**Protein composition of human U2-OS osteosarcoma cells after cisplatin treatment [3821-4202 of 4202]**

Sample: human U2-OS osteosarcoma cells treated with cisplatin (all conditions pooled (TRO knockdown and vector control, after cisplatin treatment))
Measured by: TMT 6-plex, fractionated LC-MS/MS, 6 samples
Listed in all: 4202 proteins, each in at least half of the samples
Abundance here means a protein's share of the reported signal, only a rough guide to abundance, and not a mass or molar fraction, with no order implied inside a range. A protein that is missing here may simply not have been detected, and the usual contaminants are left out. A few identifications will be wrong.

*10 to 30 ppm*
AACS (Acetoacetyl-CoA synthetase) [Q86V21]; ACP1 (Low molecular weight phosphotyrosine protein phosphatase) [P24666]; ACTBL2 (Beta-actin-like protein 2) [Q562R1]; ADAM9 (Disintegrin and metalloproteinase domain-containing protein 9) [Q13443]; ADSS2 (Adenylosuccinate synthetase isozyme 2) [P30520]; AGPAT2 (1-acyl-sn-glycerol-3-phosphate acyltransferase beta) [O15120]; AHCYL2 (Adenosylhomocysteinase 3) [Q96HN2]; AKAP8 (A-kinase anchor protein 8) [O43823]; ALDOC (Fructose-bisphosphate aldolase C) [P09972]; ALG3 (Dol-P-Man:Man(5)GlcNAc(2)-PP-Dol alpha-1,3-mannosyltransferase) [Q92685]; ANKHD1 (Ankyrin repeat and KH domain-containing protein 1) [Q8IWZ3]; ARF6 (ADP-ribosylation factor 6) [P62330]; ARFGEF2 (Brefeldin A-inhibited guanine nucleotide-exchange protein 2) [Q9Y6D5]; ARFRP1 (ADP-ribosylation factor-related protein 1) [Q13795]; ARHGAP11A (Rho GTPase-activating protein 11A) [Q6P4F7]; ARHGAP35 (Rho GTPase-activating protein 35) [Q9NRY4].
ARIH2 (E3 ubiquitin-protein ligase ARIH2) [O95376]; ARL15 (ADP-ribosylation factor-like protein 15) [Q9NXU5]; ATP2B2 (Plasma membrane calcium-transporting ATPase 2) [Q01814]; B4GALT3 (Beta-1,4-galactosyltransferase 3) [O60512]; BAG4 (BAG family molecular chaperone regulator 4) [O95429]; BCKDK (Branched-chain alpha-ketoacid dehydrogenase kinase) [O14874]; BEND3 (BEN domain-containing protein 3) [Q5T5X7]; BLM (RecQ-like DNA helicase BLM) [P54132]; BLVRB (Flavin reductase (NADPH)) [P30043]; BRPF1 (Peregrin) [P55201]; BRWD1 (Bromodomain and WD repeat-containing protein 1) [Q9NSI6]; BUD31 (Protein BUD31 homolog) [P41223]; C2CD5 (C2 domain-containing protein 5) [Q86YS7]; CAP2 (Adenylyl cyclase-associated protein 2) [P40123]; CASP8 (Caspase-8) [Q14790]; CCDC6 (Coiled-coil domain-containing protein 6) [Q16204].
CCM2 (Cerebral cavernous malformations 2 protein) [Q9BSQ5]; CCNT2 (Cyclin-T2) [O60583]; CCNY (Cyclin-Y) [Q8ND76]; CDC23 (Cell division cycle protein 23 homolog) [Q9UJX2]; CDC42EP4 (Cdc42 effector protein 4) [Q9H3Q1]; CDK10 (Cyclin-dependent kinase 10) [Q15131]; CDK5RAP1 (Mitochondrial tRNA methylthiotransferase CDK5RAP1) [Q96SZ6]; CEBPB (CCAAT/enhancer-binding protein beta) [P17676]; CHMP2A (Charged multivesicular body protein 2a) [O43633]; CHTF18 (Chromosome transmission fidelity protein 18 homolog) [Q8WVB6]; CKAP2 (Cytoskeleton-associated protein 2) [Q8WWK9]; CKAP2L (Cytoskeleton-associated protein 2-like) [Q8IYA6]; CNNM4 (Metal transporter CNNM4) [Q6P4Q7]; COMMD2 (COMM domain-containing protein 2) [Q86X83]; COPS3 (COP9 signalosome complex subunit 3) [Q9UNS2]; COPS5 (COP9 signalosome complex subunit 5) [Q92905].
COQ7 (NADPH-dependent 3-demethoxyubiquinone 3-hydroxylase, mitochondrial) [Q99807]; CSNK1A1 (Casein kinase I isoform alpha) [P48729]; CTBP2 (C-terminal-binding protein 2) [P56545]; CWC27 (Spliceosome-associated protein CWC27 homolog) [Q6UX04]; DAAM1 (Disheveled-associated activator of morphogenesis 1) [Q9Y4D1]; DDI2 (Protein DDI1 homolog 2) [Q5TDH0]; DDRGK1 (DDRGK domain-containing protein 1) [Q96HY6]; DDX43 (Probable ATP-dependent RNA helicase DDX43) [Q9NXZ2]; DMAC2 (Distal membrane-arm assembly complex protein 2) [Q9NW81]; DNAAF5 (Dynein axonemal assembly factor 5) [Q86Y56]; DNAJB5 (DnaJ homolog subfamily B member 5) [O75953]; DNAJC16 (DnaJ homolog subfamily C member 16) [Q9Y2G8]; DNMT3B (DNA (cytosine-5)-methyltransferase 3B) [Q9UBC3]; DOCK1 (Dedicator of cytokinesis protein 1) [Q14185]; DOCK6 (Dedicator of cytokinesis protein 6) [Q96HP0]; DPP3 (Dipeptidyl peptidase 3) [Q9NY33].
DVL3 (Segment polarity protein dishevelled homolog DVL-3) [Q92997]; EIF2B5 (Translation initiation factor eIF2B subunit epsilon) [Q13144]; ELOC (Elongin-C) [Q15369]; EMC3 (ER membrane protein complex subunit 3) [Q9P0I2]; ENPP4 (Bis(5'-adenosyl)-triphosphatase ENPP4) [Q9Y6X5]; EPB41L5 (Band 4.1-like protein 5) [Q9HCM4]; EPS15L1 (Epidermal growth factor receptor substrate 15-like 1) [Q9UBC2]; FAF1 (FAS-associated factor 1) [Q9UNN5]; FAM162A (Protein FAM162A) [Q96A26]; FAM241A (Uncharacterized protein FAM241A) [Q8N8J7]; FAM50A (Protein FAM50A) [Q14320]; FBLN1 (Fibulin-1) [P23142]; FDX2 (Ferredoxin-2, mitochondrial) [Q6P4F2]; GALC (Galactocerebrosidase) [P54803]; GATC (Glutamyl-tRNA(Gln) amidotransferase subunit C, mitochondrial) [O43716]; GCA (Grancalcin) [P28676].
GCDH (Glutaryl-CoA dehydrogenase, mitochondrial) [Q92947]; GDI1 (Rab GDP dissociation inhibitor alpha) [P31150]; GINS3 (DNA replication complex GINS protein PSF3) [Q9BRX5]; GNA15 (Guanine nucleotide-binding protein subunit alpha-15) [P30679]; GOLGA3 (Golgin subfamily A member 3) [Q08378]; GOLM2 (Protein GOLM2) [Q6P4E1]; GORASP2 (Golgi reassembly-stacking protein 2) [Q9H8Y8]; GOSR1 (Golgi SNAP receptor complex member 1) [O95249]; GPHN (Gephyrin) [Q9NQX3]; GSPT2 (Eukaryotic peptide chain release factor GTP-binding subunit ERF3B) [Q8IYD1]; GTF2F2 (General transcription factor IIF subunit 2) [P13984]; GTF2H2 (General transcription factor IIH subunit 2) [Q13888]; GTPBP6 (Putative GTP-binding protein 6) [O43824]; H1-5 (Histone H1.5) [P16401]; H2BC13 (Histone H2B type 1-L) [Q99880]; HDHD2 (Haloacid dehalogenase-like hydrolase domain-containing protein 2) [Q9H0R4].
HSPA6 (Heat shock 70 kDa protein 6) [P17066]; IMPDH1 (Inosine-5'-monophosphate dehydrogenase 1) [P20839]; ISG20L2 (Interferon-stimulated 20 kDa exonuclease-like 2) [Q9H9L3]; ISOC2 (Isochorismatase domain-containing protein 2) [Q96AB3]; ITPRIP (Inositol 1,4,5-trisphosphate receptor-interacting protein) [Q8IWB1]; JAGN1 (Protein jagunal homolog 1) [Q8N5M9]; KAT5 (Histone acetyltransferase KAT5) [Q92993]; KCTD10 (BTB/POZ domain-containing adapter for CUL3-mediated RhoA degradation protein 3) [Q9H3F6]; KDM5B (Lysine-specific demethylase 5B) [Q9UGL1]; KIF18B (Kinesin-like protein KIF18B) [Q86Y91]; KNL1 (Outer kinetochore KNL1 complex subunit KNL1) [Q8NG31]; LENG8 (Leukocyte receptor cluster member 8) [Q96PV6]; LOXL2 (Lysyl oxidase homolog 2) [Q9Y4K0]; LOXL4 (Lysyl oxidase homolog 4) [Q96JB6]; LRRC8B (Volume-regulated anion channel subunit LRRC8B) [Q6P9F7]; LRSAM1 (E3 ubiquitin-protein ligase LRSAM1) [Q6UWE0].
LSM14A (Protein LSM14 homolog A) [Q8ND56]; MAFF (Transcription factor MafF) [Q9ULX9]; MAP3K20 (Mitogen-activated protein kinase kinase kinase 20) [Q9NYL2]; MAPRE3 (Microtubule-associated protein RP/EB family member 3) [Q9UPY8]; MARCHF6 (E3 ubiquitin-protein ligase MARCHF6) [O60337]; MCCC1 (Methylcrotonoyl-CoA carboxylase subunit alpha, mitochondrial) [Q96RQ3]; MCL1 (Induced myeloid leukemia cell differentiation protein Mcl-1) [Q07820]; MCM10 (Protein MCM10 homolog) [Q7L590]; MCTS2 (Malignant T-cell-amplified sequence 2) [A0A3B3IRV3]; MCUB (Calcium uniporter regulatory subunit MCUb, mitochondrial) [Q9NWR8]; MECR (Enoyl-[acyl-carrier-protein] reductase, mitochondrial) [Q9BV79]; MED8 (Mediator of RNA polymerase II transcription subunit 8) [Q96G25]; METTL13 (eEF1A lysine and N-terminal methyltransferase) [Q8N6R0]; MIEF1 (Mitochondrial ribosome and complex I assembly factor AltMIEF1) [L0R8F8]; MIS18BP1 (Mis18-binding protein 1) [Q6P0N0]; MKRN2 (E3 ubiquitin-protein ligase makorin-2) [Q9H000].
MPC1 (Mitochondrial pyruvate carrier 1) [Q9Y5U8]; MPP2 (MAGUK p55 subfamily member 2) [Q14168]; MRPL33 (Large ribosomal subunit protein bL33m) [O75394]; MRPS11 (Small ribosomal subunit protein uS11m) [P82912]; MRPS16 (Small ribosomal subunit protein bS16m) [Q9Y3D3]; MSI1 (RNA-binding protein Musashi homolog 1) [O43347]; MTA3 (Metastasis-associated protein MTA3) [Q9BTC8]; MTG2 (Mitochondrial ribosome-associated GTPase 2) [Q9H4K7]; MTMR11 (Myotubularin-related protein 11) [A4FU01]; MUL1 (Mitochondrial ubiquitin ligase activator of NFKB 1) [Q969V5]; NACC1 (Nucleus accumbens-associated protein 1) [Q96RE7]; NAP1L4 (Nucleosome assembly protein 1-like 4) [Q99733]; NDUFB4 (NADH dehydrogenase [ubiquinone] 1 beta subcomplex subunit 4) [O95168]; NDUFB5 (NADH dehydrogenase [ubiquinone] 1 beta subcomplex subunit 5, mitochondrial) [O43674]; NGLY1 (Peptide-N(4)-(N-acetyl-beta-glucosaminyl)asparagine amidase) [Q96IV0]; NLRX1 (NLR family member X1) [Q86UT6].
NOP9 (Nucleolar protein 9) [Q86U38]; NPC1 (NPC intracellular cholesterol transporter 1) [O15118]; NRP1 (Neuropilin-1) [O14786]; NT5C (5'(3')-deoxyribonucleotidase, cytosolic type) [Q8TCD5]; NUBP1 (Cytosolic Fe-S cluster assembly factor NUBP1) [P53384]; NUP42 (Nucleoporin NUP42) [O15504]; NXN (Nucleoredoxin) [Q6DKJ4]; OGFOD3 (2-oxoglutarate and iron-dependent oxygenase domain-containing protein 3) [Q6PK18]; OGFR (Opioid growth factor receptor) [Q9NZT2]; OPA3 (Optic atrophy 3 protein) [Q9H6K4]; OVCA2 (Esterase OVCA2) [Q8WZ82]; P2RX4 (P2X purinoceptor 4) [Q99571]; PANK1 (Pantothenate kinase 1) [Q8TE04]; PARG (Poly(ADP-ribose) glycohydrolase) [Q86W56]; PARP16 (Protein mono-ADP-ribosyltransferase PARP16) [Q8N5Y8]; PCF11 (Pre-mRNA cleavage complex 2 protein Pcf11) [O94913].
PCNX3 (Pecanex-like protein 3) [Q9H6A9]; PDF (Peptide deformylase, mitochondrial) [Q9HBH1]; PDZD8 (PDZ domain-containing protein 8) [Q8NEN9]; PGM3 (Phosphoacetylglucosamine mutase) [O95394]; PHYH (Phytanoyl-CoA dioxygenase, peroxisomal) [O14832]; PIGN (GPI ethanolamine phosphate transferase 1) [O95427]; PIP4K2C (Phosphatidylinositol 5-phosphate 4-kinase type-2 gamma) [Q8TBX8]; PKLR (Pyruvate kinase PKLR) [P30613]; PLXNB1 (Plexin-B1) [O43157]; PNPLA8 (Calcium-independent phospholipase A2-gamma) [Q9NP80]; POLA1 (DNA polymerase alpha catalytic subunit) [P09884]; POLD2 (DNA polymerase delta subunit 2) [P49005]; POLE3 (DNA polymerase epsilon subunit 3) [Q9NRF9]; POLG2 (DNA polymerase subunit gamma-2) [Q9UHN1]; POLR2J (DNA-directed RNA polymerase II subunit RPB11-a) [P52435]; POTEJ (POTE ankyrin domain family member J) [P0CG39].
POTEKP (Putative beta-actin-like protein 3) [Q9BYX7]; PPP1R9A (Neurabin-1) [Q9ULJ8]; PPP2CB (Serine/threonine-protein phosphatase 2A catalytic subunit beta isoform) [P62714]; PPP3R1 (Calcineurin subunit B type 1) [P63098]; PPP6R3 (Serine/threonine-protein phosphatase 6 regulatory subunit 3) [Q5H9R7]; PRKAR1A (cAMP-dependent protein kinase type I-alpha regulatory subunit) [P10644]; PROCR (Endothelial protein C receptor) [Q9UNN8]; PRRC2B (Protein PRRC2B) [Q5JSZ5]; PSMG1 (Proteasome assembly chaperone 1) [O95456]; PSMG3 (Proteasome assembly chaperone 3) [Q9BT73]; PTGIS (Prostacyclin synthase) [Q16647]; PTK2 (Focal adhesion kinase 1) [Q05397]; PXN (Paxillin) [P49023]; PYURF (Protein preY, mitochondrial) [Q96I23]; QDPR (Dihydropteridine reductase) [P09417]; RAB22A (Ras-related protein Rab-22A) [Q9UL26].
RAB27B (Ras-related protein Rab-27B) [O00194]; RAB30 (Ras-related protein Rab-30) [Q15771]; RALYL (RNA-binding Raly-like protein) [Q86SE5]; RAP2C (Ras-related protein Rap-2c) [Q9Y3L5]; RASA2 (Ras GTPase-activating protein 2) [Q15283]; RB1CC1 (RB1-inducible coiled-coil protein 1) [Q8TDY2]; RBFOX2 (RNA binding protein fox-1 homolog 2) [O43251]; RBM45 (RNA-binding protein 45) [Q8IUH3]; REEP6 (Receptor expression-enhancing protein 6) [Q96HR9]; RHBDF2 (Inactive rhomboid protein 2) [Q6PJF5]; RHOQ (Rho-related GTP-binding protein RhoQ) [P17081]; RIOX1 (Ribosomal oxygenase 1) [Q9H6W3]; RIPOR1 (Rho family-interacting cell polarization regulator 1) [Q6ZS17]; RNF185 (E3 ubiquitin-protein ligase RNF185) [Q96GF1]; ROCK2 (Rho-associated protein kinase 2) [O75116]; RPP14 (Ribonuclease P protein subunit p14) [O95059].
RPS27L (Ribosomal protein eS27-like) [Q71UM5]; RPS6KA1 (Ribosomal protein S6 kinase alpha-1) [Q15418]; RPUSD3 (Mitochondrial mRNA pseudouridine synthase RPUSD3) [Q6P087]; RRAGB (Ras-related GTP-binding protein B) [Q5VZM2]; RXRB (Retinoic acid receptor RXR-beta) [P28702]; S100A6 (Protein S100-A6) [P06703]; SAAL1 (Protein SAAL1) [Q96ER3]; SAC3D1 (SAC3 domain-containing protein 1) [A6NKF1]; SAR1B (Small COPII coat GTPase SAR1B) [Q9Y6B6]; SCAP (Sterol regulatory element-binding protein cleavage-activating protein) [Q12770]; SDF2L1 (Stromal cell-derived factor 2-like protein 1) [Q9HCN8]; SEC23B (Protein transport protein Sec23B) [Q15437]; SEC24D (Protein transport protein Sec24D) [O94855]; SELENON (Selenoprotein N) [Q9NZV5]; SEPTIN10 (Septin-10) [Q9P0V9]; SERPINB8 (Serpin B8) [P50452].
SFXN5 (Sideroflexin-5) [Q8TD22]; SHC1 (SHC-transforming protein 1) [P29353]; SHCBP1 (SHC SH2 domain-binding protein 1) [Q8NEM2]; SHKBP1 (SH3KBP1-binding protein 1) [Q8TBC3]; SIDT2 (SID1 transmembrane family member 2) [Q8NBJ9]; SIPA1L1 (Signal-induced proliferation-associated 1-like protein 1) [O43166]; SLC23A2 (Solute carrier family 23 member 2) [Q9UGH3]; SLC25A19 (Mitochondrial thiamine pyrophosphate carrier) [Q9HC21]; SMAD2 (Mothers against decapentaplegic homolog 2) [Q15796]; SP140L (Nuclear body protein SP140-like protein) [Q9H930]; SPAST (Spastin) [Q9UBP0]; SPRYD7 (SPRY domain-containing protein 7) [Q5W111]; SPTY2D1 (Protein SPT2 homolog) [Q68D10]; SRC (Proto-oncogene tyrosine-protein kinase Src) [P12931]; STK25 (Serine/threonine-protein kinase 25) [O00506]; SUMO1 (Small ubiquitin-related modifier 1) [P63165].
SUMO2 (Small ubiquitin-related modifier 2) [P61956]; SUV39H2 (Histone-lysine N-methyltransferase SUV39H2) [Q9H5I1]; SYNE3 (Nesprin-3) [Q6ZMZ3]; TAF2 (Transcription initiation factor TFIID subunit 2) [Q6P1X5]; TAPT1 (Transmembrane anterior posterior transformation protein 1 homolog) [Q6NXT6]; TBC1D10B (TBC1 domain family member 10B) [Q4KMP7]; TBC1D13 (TBC1 domain family member 13) [Q9NVG8]; TBC1D15 (TBC1 domain family member 15) [Q8TC07]; TBC1D23 (TBC1 domain family member 23) [Q9NUY8]; TBP (TATA-box-binding protein) [P20226]; THAP11 (THAP domain-containing protein 11) [Q96EK4]; TIGAR (Fructose-2,6-bisphosphatase TIGAR) [Q9NQ88]; TIMM17B (Mitochondrial import inner membrane translocase subunit Tim17-B) [O60830]; TIMM29 (Mitochondrial import inner membrane translocase subunit Tim29) [Q9BSF4]; TLCD1 (TLC domain-containing protein 1) [Q96CP7]; TMBIM6 (Bax inhibitor 1) [P55061].
TMCO1 (Calcium load-activated calcium channel) [Q9UM00]; TMEM126B (Complex I assembly factor TMEM126B, mitochondrial) [Q8IUX1]; TMEM143 (Transmembrane protein 143) [Q96AN5]; TNS1 (Tensin-1) [Q9HBL0]; TOMM7 (Mitochondrial import receptor subunit TOM7 homolog) [Q9P0U1]; TP53I11 (Tumor protein p53-inducible protein 11) [O14683]; TRAF4 (TNF receptor-associated factor 4) [Q9BUZ4]; TRIM27 (Zinc finger protein RFP) [P14373]; TRIM4 (E3 ubiquitin-protein ligase TRIM4) [Q9C037]; TSC1 (Hamartin) [Q92574]; TSPAN31 (Tetraspanin-31) [Q12999]; TSR1 (Pre-rRNA-processing protein TSR1 homolog) [Q2NL82]; TST (Thiosulfate sulfurtransferase) [Q16762]; TTC27 (Tetratricopeptide repeat protein 27) [Q6P3X3]; TTI2 (TELO2-interacting protein 2) [Q6NXR4]; TYW1 (S-adenosyl-L-methionine-dependent tRNA 4-demethylwyosine synthase TYW1) [Q9NV66].
UBE2I (SUMO-conjugating enzyme UBC9) [P63279]; USP11 (Ubiquitin carboxyl-terminal hydrolase 11) [P51784]; USP46 (Ubiquitin carboxyl-terminal hydrolase 46) [P62068]; UXS1 (UDP-glucuronic acid decarboxylase 1) [Q8NBZ7]; WASHC5 (WASH complex subunit 5) [Q12768]; WDR6 (tRNA (34-2'-O)-methyltransferase regulator WDR6) [Q9NNW5]; WDR70 (WD repeat-containing protein 70) [Q9NW82]; WDR76 (WD repeat-containing protein 76) [Q9H967]; WWP2 (NEDD4-like E3 ubiquitin-protein ligase WWP2) [O00308]; XPOT (Exportin-T) [O43592]; YIF1A (Protein YIF1A) [O95070]; ZC3H14 (Zinc finger CCCH domain-containing protein 14) [Q6PJT7]; ZCCHC3 (Zinc finger CCHC domain-containing protein 3) [Q9NUD5]; ZDHHC4 (Palmitoyltransferase ZDHHC4) [Q9NPG8]; ZFYVE19 (Abscission/NoCut checkpoint regulator) [Q96K21]; ZNF207 (BUB3-interacting and GLEBS motif-containing protein ZNF207) [O43670].
ZNF579 (Zinc finger protein 579) [Q8NAF0]; ZNF830 (Zinc finger protein 830) [Q96NB3].

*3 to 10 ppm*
ABCB1 (ATP-dependent translocase ABCB1) [P08183]; ACTN3 (Alpha-actinin-3) [Q08043]; ADCK5 (Uncharacterized aarF domain-containing protein kinase 5) [Q3MIX3]; ADK (Adenosine kinase) [P55263]; APOBEC3C (DNA dC->dU-editing enzyme APOBEC-3C) [Q9NRW3]; ATAD2B (ATPase family AAA domain-containing protein 2B) [Q9ULI0]; BCKDHB (2-oxoisovalerate dehydrogenase subunit beta, mitochondrial) [P21953]; BPHL (Serine hydrolase BPHL) [Q86WA6]; BRD3 (Bromodomain-containing protein 3) [Q15059]; BTD (Biotinidase) [P43251]; CCDC22 (Coiled-coil domain-containing protein 22) [O60826]; CDKN2AIPNL (CDKN2AIP N-terminal-like protein) [Q96HQ2]; CHEK1 (Serine/threonine-protein kinase Chk1) [O14757]; CMTM6 (CKLF-like MARVEL transmembrane domain-containing protein 6) [Q9NX76]; COMMD10 (COMM domain-containing protein 10) [Q9Y6G5]; COMMD6 (COMM domain-containing protein 6) [Q7Z4G1]; CRK (Adapter molecule crk) [P46108]; CSTB (Cystatin-B) [P04080]; CSTF2 (Cleavage stimulation factor subunit 2) [P33240]; DRG2 (Developmentally-regulated GTP-binding protein 2) [P55039]; ELOVL1 (Very long chain fatty acid elongase 1) [Q9BW60]; ESCO2 (N-acetyltransferase ESCO2) [Q56NI9]; EXD2 (Exonuclease 3'-5' domain-containing protein 2) [Q9NVH0]; EXOG (Nuclease EXOG, mitochondrial) [Q9Y2C4]; FAM114A1 (Protein NOXP20) [Q8IWE2].
FPGS (Folylpolyglutamate synthase, mitochondrial) [Q05932]; FUCA2 (Plasma alpha-L-fucosidase) [Q9BTY2]; FXN (Frataxin, mitochondrial) [Q16595]; GGA2 (ADP-ribosylation factor-binding protein GGA2) [Q9UJY4]; GLA (Alpha-galactosidase A) [P06280]; GPR39 (G-protein coupled receptor 39) [O43194]; GTPBP1 (GTP-binding protein 1) [O00178]; HMGCR (3-hydroxy-3-methylglutaryl-coenzyme A reductase) [P04035]; HSPA12A (Heat shock 70 kDa protein 12A) [O43301]; INTS12 (Integrator complex subunit 12) [Q96CB8]; KRT7 (Keratin, type II cytoskeletal 7) [P08729]; LRRC1 (Leucine-rich repeat-containing protein 1) [Q9BTT6]; LRRC4B (Leucine-rich repeat-containing protein 4B) [Q9NT99]; LZTS2 (Leucine zipper putative tumor suppressor 2) [Q9BRK4]; MAEA (E3 ubiquitin-protein transferase MAEA) [Q7L5Y9]; METAP1D (Methionine aminopeptidase 1D, mitochondrial) [Q6UB28]; MMAA (Methylmalonic aciduria type A protein, mitochondrial) [Q8IVH4]; NELFE (Negative elongation factor E) [P18615]; NHSL3 (NHS-like protein 3) [Q9P206]; NMD3 (60S ribosomal export protein NMD3) [Q96D46]; NOVA1 (RNA-binding protein Nova-1) [P51513]; PGP (Glycerol-3-phosphate phosphatase) [A6NDG6]; PGS1 (CDP-diacylglycerol--glycerol-3-phosphate 3-phosphatidyltransferase, mitochondrial) [Q32NB8]; PIH1D1 (PIH1 domain-containing protein 1) [Q9NWS0]; PKMYT1 (Membrane-associated tyrosine- and threonine-specific cdc2-inhibitory kinase) [Q99640].
POLR3A (DNA-directed RNA polymerase III subunit RPC1) [O14802]; POLR3C (DNA-directed RNA polymerase III subunit RPC3) [Q9BUI4]; PPFIA1 (Liprin-alpha-1) [Q13136]; PPIC (Peptidyl-prolyl cis-trans isomerase C) [P45877]; PPP1CB (Serine/threonine-protein phosphatase PP1-beta catalytic subunit) [P62140]; PPP4R3B (Serine/threonine-protein phosphatase 4 regulatory subunit 3B) [Q5MIZ7]; PRKD1 (Serine/threonine-protein kinase D1) [Q15139]; PRPS1 (Ribose-phosphate pyrophosphokinase 1) [P60891]; PTP4A2 (Protein tyrosine phosphatase type IVA 2) [Q12974]; PTPN11 (Tyrosine-protein phosphatase non-receptor type 11) [Q06124]; RABGAP1 (Rab GTPase-activating protein 1) [Q9Y3P9]; RNF25 (E3 ubiquitin-protein ligase RNF25) [Q96BH1]; SLC25A4 (ADP/ATP translocase 1) [P12235]; SLC7A6 (Y+L amino acid transporter 2) [Q92536]; SMAD5 (Mothers against decapentaplegic homolog 5) [Q99717]; SNX4 (Sorting nexin-4) [O95219]; SPNS1 (Protein spinster homolog 1) [Q9H2V7]; STARD3NL (STARD3 N-terminal-like protein) [O95772]; STRN4 (Striatin-4) [Q9NRL3]; TAOK2 (Serine/threonine-protein kinase TAO2) [Q9UL54]; TDRKH (Tudor and KH domain-containing protein) [Q9Y2W6]; TMEM231 (Transmembrane protein 231) [Q9H6L2]; TOMM6 (Mitochondrial import receptor subunit TOM6 homolog) [Q96B49]; TOR3A (Torsin-3A) [Q9H497]; TRIM22 (E3 ubiquitin-protein ligase TRIM22) [Q8IYM9].
UBIAD1 (UbiA prenyltransferase domain-containing protein 1) [Q9Y5Z9]; UFC1 (Ubiquitin-fold modifier-conjugating enzyme 1) [Q9Y3C8]; UTP23 (rRNA-processing protein UTP23 homolog) [Q9BRU9]; VPS39 (Vam6/Vps39-like protein) [Q96JC1]; VPS51 (Vacuolar protein sorting-associated protein 51 homolog) [Q9UID3]; WRNIP1 (ATPase WRNIP1) [Q96S55]; ZBTB7B (Zinc finger and BTB domain-containing protein 7B) [O15156]; ZC3H4 (Zinc finger CCCH domain-containing protein 4) [Q9UPT8]; ZC3H7B (Zinc finger CCCH domain-containing protein 7B) [Q9UGR2]; ZFPL1 (Zinc finger protein-like 1) [O95159]; ZNF362 (Zinc finger protein 362) [Q5T0B9].

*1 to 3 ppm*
LIMK2 (LIM domain kinase 2) [P53671]; PIK3R4 (Phosphoinositide 3-kinase regulatory subunit 4) [Q99570]; QRSL1 (Glutamyl-tRNA(Gln) amidotransferase subunit A, mitochondrial) [Q9H0R6]; SPINDOC (Spindlin interactor and repressor of chromatin-binding protein) [Q9BUA3]; SYF2 (Pre-mRNA-splicing factor SYF2) [O95926]; TEAD1 (Transcriptional enhancer factor TEF-1) [P28347].